Pop5 – Ribonuclease P/MRP protein subunit POP5 in Rattus norvegicus [D3ZY31]

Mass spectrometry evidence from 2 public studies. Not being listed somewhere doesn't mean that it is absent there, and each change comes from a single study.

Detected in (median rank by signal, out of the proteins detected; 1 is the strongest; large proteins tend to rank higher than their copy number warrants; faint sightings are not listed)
• INS-1 cells [rank 2500 of 4600 (1 study)]
• INS-1E cells [rank 5600 of 10000 (1 study)]

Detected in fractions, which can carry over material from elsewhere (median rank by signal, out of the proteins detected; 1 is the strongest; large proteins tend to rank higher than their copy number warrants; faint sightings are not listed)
• INS-1E cells, nucleus [rank 1800 of 9300 (1 study)]

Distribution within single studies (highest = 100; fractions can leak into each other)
• fractions of INS-1E cells: nucleus 100, membranes 20, whole 11, cytoplasm 6

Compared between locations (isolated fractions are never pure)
• cytoplasm vs total lysate — Rattus norvegicus INS-1E cells — 2.4-fold lower (n=3)
• nucleus vs total lysate — Rattus norvegicus INS-1E cells — 8.2-fold higher (n=3)